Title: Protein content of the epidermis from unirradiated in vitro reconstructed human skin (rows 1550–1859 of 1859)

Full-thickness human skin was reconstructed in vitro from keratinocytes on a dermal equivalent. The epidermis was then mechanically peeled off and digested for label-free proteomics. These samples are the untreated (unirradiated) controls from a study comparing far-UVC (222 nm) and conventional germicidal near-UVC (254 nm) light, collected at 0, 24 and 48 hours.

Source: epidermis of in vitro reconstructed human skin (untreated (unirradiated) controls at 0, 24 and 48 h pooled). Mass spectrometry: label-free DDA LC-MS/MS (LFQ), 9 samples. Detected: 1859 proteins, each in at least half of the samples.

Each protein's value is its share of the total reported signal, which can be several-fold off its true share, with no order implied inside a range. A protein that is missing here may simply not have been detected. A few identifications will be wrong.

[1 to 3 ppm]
- AACS
- ABHD5
- ABRACL
- ACBD3
- ACO1
- ACTR10
- ADAM10
- ADAM17
- ADGRE2
- ADI1
- ADSL
- AK4
- AKAP13
- ALDH5A1
- AP2A2
- AP2B1
- AP3D1
- ARFGEF1
- ARHGAP17
- ARHGEF37
- ATG3
- AUP1
- BAX
- BCAT1
- BCL2L1
- BID
- BRK1
- CALCOCO1
- CASP4/CASP5
- CBX3
- CCDC124
- CD14
- CDC42BPB
- CDH3
- CDK5RAP3
- CEACAM1
- CKAP5
- CLTA
- COMMD3
- COPG2
- COPS2
- CUL2
- CUL5
- CUTA
- CYCS
- DBT
- DCUN1D1
- DDT/DDTL
- DDX19A
- DDX46
- DNAJC11
- DNAJC13
- DNAJC3
- DPY30
- DTX3L
- DYNC1LI1
- ECI2
- EIF1
- EIF2B2
- EMC3
- EMC8
- EPHX1
- EPS15
- ERGIC1
- EXOC2
- EXOC7
- FHL2
- FKBP15
- FKBP8
- FLOT2
- GALK1
- GALNT1
- GALNT3
- GATD1
- GBF1
- GDA
- GLOD4
- GNA13
- GNA15
- GNL1
- GNPDA1
- GRPEL1
- GSS
- H2AC14/H2AC12/H2AJ/…
- HACD3
- HCCS
- HEPHL1
- HSPA2
- HSPG2
- IKBKB
- ITGA2
- ITM2B
- KIAA1217
- KYAT3
- LAMTOR1
- LARP1
- LMF2
- LRRC1
- LUC7L3
- MAN2A1
- MAST4
- MCCC2
- MEAK7
- MMS19
- MOB1A/MOB1B
- MPST
- MTHFD1L
- MVB12A
- MYCBP
- MYO5A
- NCEH1
- NCK1
- NDUFA10
- NDUFA2
- NDUFS5
- NEDD4
- NHLRC2
- NUDT5
- NUP133
- NUP205
- NUP93
- OGA
- OXCT1
- PAIP1
- PARP14
- PAWR
- PBXIP1
- PCDH1
- PDCD5
- PDXDC1/PDXDC2P
- PFDN4
- PFDN5
- PFKM
- PHPT1
- PIP4K2C
- PKN2
- PMPCA
- PPFIBP2/PPFIBP1
- PPME1
- PPP1R12A
- PRKAA2/PRKAA1
- PRKACA
- PRPSAP2
- PSMD10
- PSME3
- PTBP3
- PTGFRN
- PTK6
- PTRH2
- PYM1
- RAP1GDS1
- RBM4
- RBP1
- RDH10
- RELCH
- RHOT1
- RPS6KA3
- RRS1
- SCAMP2
- SEC16A
- SEC23IP
- SEC24A
- SEC24B
- SEPTIN11
- SERPINB9
- SF3A1
- SKIC3
- SLC25A12
- SLC25A22
- SPAG9
- SPG11
- SPR
- SRSF10/SRSF12
- SRSF9
- STAM2
- STXBP2
- SUMF2
- SWAP70
- TBCB
- TBL2
- TGFBI
- THOP1
- TIMM50
- TINAGL1
- TMEM165
- TMPO
- TMX1
- TMX2
- TNC
- TXNRD2
- UBLCP1
- UBXN4
- UPK1B
- USP15
- VAMP7
- VPS37B
- VPS52
- WDR26
- XDH
- XPO7
- YARS2
- ZC3HAV1
- ZW10

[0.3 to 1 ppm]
- ABHD17B
- ALDH16A1
- ALDH1A1
- AMPD3
- AP4E1
- ARFGAP1
- ARHGEF2
- ARMC10
- ARSA
- ASCC3
- ATAD3B
- ATG4B
- ATP11B
- ATP6V1C2
- BABAM2
- C11orf54
- CD109
- CERT1
- CETN2
- CLASP1
- CLEC3B
- CLUH
- COASY
- CPA4
- CPPED1
- CPT2
- CTNNBL1
- CTTNBP2NL
- CYP4F22
- DDX3Y
- DIP2B
- DNAJC10
- EDC4
- EHD2
- EIF2AK2
- EPHX3
- EXD2
- GALNT7
- GLMN
- GMPS
- GOLGA2
- GOLGA5
- GOLPH3L/GOLPH3
- HIBADH
- HK2
- HPRT1
- HSPBP1
- INF2
- IPO9
- KCTD4
- MCFD2
- MEMO1
- MICALL1
- MMAB
- MPI
- MPRIP
- MROH1
- MRPS35
- NAPRT
- NDUFB1
- NIBAN1
- NLRP2
- NPC2
- OAS1
- OCIAD1
- P4HA1
- PANK4
- PEX19
- PLD1
- PLD3
- PLOD1
- PPP1R14B/LIMK2
- PRP4K
- RAB3GAP1
- RABL6
- RP2
- SDCBP
- SELENOF
- SERPINB12
- SLC35F6
- TCOF1
- TGM5
- TIMM10
- TNPO2
- TOP2B
- TOR1A
- TRIP12
- TRPM4
- TWF2
- UBAP2L
- UBE2G1
- UMPS
- WASHC2C
- WASHC4
- WDR11
- WDR45
- ZC3H15

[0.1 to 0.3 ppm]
- BTF3
- DPP4
- GALNT6
- PFAS
- PPOX
- TTYH3

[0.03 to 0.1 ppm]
- CST4
- LUM
- PIP

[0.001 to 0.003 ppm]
- AMY1A/AMY1C/AMY1B/…